== RRP3 – ATP-dependent rRNA helicase RRP3 in Saccharomyces cerevisiae ==

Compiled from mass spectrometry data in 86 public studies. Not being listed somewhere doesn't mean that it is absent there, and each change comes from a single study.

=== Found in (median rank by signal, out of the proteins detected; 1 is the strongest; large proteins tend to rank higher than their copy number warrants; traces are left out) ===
• cultured cells: no. 1000 of 3200 (71 studies, middle half 810 to 1400)

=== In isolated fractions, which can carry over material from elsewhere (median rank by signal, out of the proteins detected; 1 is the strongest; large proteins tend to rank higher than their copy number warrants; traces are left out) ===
• cultured cells, crude membranes: no. 290 of 3500 (1 study)
• cultured cells, carbonate-washed membranes: no. 300 of 2900 (1 study)
• cultured cells, pellet fraction (high molecular weight complexes): no. 180 of 830 (1 study)
• cultured cells, ribosomes: no. 290 of 1900 (1 study)
• cultured cells, chromatin: no. 500 of 4300 (2 studies, 480 to 520)
• cultured cells, ER membranes, Rtn1 immunoisolation: no. 330 of 1600 (1 study)
• cultured cells, 78,000 g pellet: no. 460 of 2800 (1 study)
• cultured cells, nucleus: no. 640 of 3400 (1 study)
• cultured cells, 24,000 g pellet: no. 820 of 3400 (1 study)
• cultured cells, insoluble fraction: no. 830 of 3200 (2 studies, 810 to 850)
• cultured cells, mitochondria: no. 860 of 3000 (1 study)

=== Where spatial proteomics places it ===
• nucleus: yeast cells

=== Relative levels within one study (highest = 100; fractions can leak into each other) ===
• fractions of cultured cells: ER membranes, Rtn1 immunoisolation 100, carbonate-washed membranes 60, crude membranes 60, whole 29
• fractions of cultured cells: 78,000 g pellet 100, 24,000 g pellet 60, 12,000 g pellet 41, 1,000 g pellet 40, down to cytosol 26

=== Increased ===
• 2 h recovery vs YPE growth, wild type, in Saccharomyces cerevisiae cells: 1.7× (n=3)
• spe1 deletion vs wild type, both under 6 h nitrogen starvation, in Saccharomyces cerevisiae BY4741 yeast cells: 1.5× (n=4)

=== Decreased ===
• tunicamycin (4 h) vs untreated, in wild-type Saccharomyces cerevisiae cells grown in SCD medium: 1.8× (n=4)
• tunicamycin (4 h) vs untreated, in rpn4 deletion cells, in wild-type Saccharomyces cerevisiae cells grown in SCD medium: 1.5× (n=4)
• 46 °C for 30 min vs 25 °C, in soluble fraction of Saccharomyces cerevisiae cultures: quantified only in 25 °C (n=3)
• nitrogen limitation (C/N 30) vs carbon limitation, in Saccharomyces cerevisiae chemostat cultures at dilution rate 0.2 per hour: 1.4× (n=2)
• nitrogen limitation (C/N 50) vs carbon limitation, in Saccharomyces cerevisiae chemostat cultures at dilution rate 0.2 per hour: 1.5× (n=2)
• Zeocin vs untreated, in wild-type cells, in chromatin fraction of alpha-factor G1-arrested Saccharomyces cerevisiae cells: 1.3× (n=3)
• 42 °C for 60 min vs 25 °C, Hsf1-depleted Msn2/4-deleted cells, in Saccharomyces cerevisiae cells: quantified only in Mutant soluble 25C (n=3)
• Hsf1 depletion with Msn2/Msn4 deletion vs wild type, at 42 °C for 60 min, in Saccharomyces cerevisiae cells: quantified only in WT soluble 42C (n=3)
• 5 h vs 0 h in sporulation medium, in diploid SK1 budding yeast cells: 1.6× (n=3)
• 10 h vs 0 h in sporulation medium, in diploid SK1 budding yeast cells: 1.7× (n=3)
• ethanol vs glucose as carbon source, wild type, in Saccharomyces cerevisiae cells: 1.8× (n=4)

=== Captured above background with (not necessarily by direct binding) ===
• GFP-Sgt1 pull-down vs GFP alone, at 30 °C, in anti-GFP pull-downs from Saccharomyces cerevisiae cells expressing GFP or GFP-Sgt1: 2.2× (n=4)
• telomeric DNA bait vs control DNA bait pull-down, in pull-downs with DNA baits from soluble protein extracts of wild-type Saccharomyces cerevisiae cells: 2.1× (n=4)
• Sgo1-6His-3Flag pull-down vs untagged control, in affinity purifications of Sgo1-6His-3Flag from Saccharomyces cerevisiae cells arrested in benomyl vs affinity purifications from Saccharomyces cerevisiae cells arrested in benomyl: quantified only in wild-type Sgo1 (n=3)
• Dhh1-TAP pull-down vs total extract, in TAP-tag purifications from Saccharomyces cerevisiae cells vs total protein extract of Saccharomyces cerevisiae cells: quantified only in Dhh1 pull-down (n=3)
• Myc-tagged wild-type Stm1 pull-down vs control pull-down, in anti-Myc pull-downs from Saccharomyces cerevisiae cells: quantified only in Stm1 WT (n=3)
• Myc-tagged N-terminal deletion Stm1 pull-down vs control pull-down, in anti-Myc pull-downs from Saccharomyces cerevisiae cells: quantified only in Stm1 deltaN (n=3)

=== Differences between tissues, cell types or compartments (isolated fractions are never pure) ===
• pellet vs supernatant fraction, unstressed, in high-speed sedimentation fractions of cross-linked lysate of Saccharomyces cerevisiae cells expressing Myc-tagged Tpk3: 13× higher (n=3)
• Elo3-isolated ER membranes vs whole cell lysate, in Saccharomyces cerevisiae cells expressing Elo3 bait grown in SCD complete medium: 1.5× higher (n=3)
• Rtn1-isolated ER membranes vs whole cell lysate, in Saccharomyces cerevisiae cells expressing Rtn1 bait grown in SCD complete medium: 1.6× higher (n=3)

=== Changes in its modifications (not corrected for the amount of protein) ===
• S43 phosphorylation (P38712): 8 days of starvation vs exponential growth, both untreated, in Saccharomyces cerevisiae cells grown in SD medium: 2.6× lower (n=3)
• S43 phosphorylation (P38712): heat shock vs exponential growth, both untreated, in Saccharomyces cerevisiae cells grown in SD medium: 1.9× lower (n=3)
• S43 phosphorylation (P38712): nitrogen starvation vs exponential growth, wild type, in Saccharomyces cerevisiae wild-type cells grown in synthetic dextrose complete medium: 2.1× lower (n=6)
• S43 phosphorylation (P38712): starvation vs exponential growth, in Saccharomyces cerevisiae BY4741 cells: 2.6× lower (n=2)
• S45 phosphorylation (P38712): rapamycin for 1 h vs untreated, in npr1 deletion cells, in Saccharomyces cerevisiae cells grown in synthetic dextrose complete medium: 23× lower (n=3)
• S45 phosphorylation (P38712): PKA inhibitor vs untreated, in exponential growth, in Saccharomyces cerevisiae cells grown in SD medium: 6.8× lower (n=3)
• S45 phosphorylation (P38712): heat shock vs exponential growth, both untreated, in Saccharomyces cerevisiae cells grown in SD medium: 2.8× lower (n=3)
• S45 phosphorylation (P38712): nitrogen starvation vs exponential growth, wild type, in Saccharomyces cerevisiae wild-type cells grown in synthetic dextrose complete medium: 12× lower (n=6)
• S45 phosphorylation (P38712): starvation vs exponential growth, in Saccharomyces cerevisiae BY4741 cells: 2.6× lower (n=2)
• S47 phosphorylation (P38712): 8 days of starvation vs exponential growth, both untreated, in Saccharomyces cerevisiae cells grown in SD medium: 7.7× higher (n=3)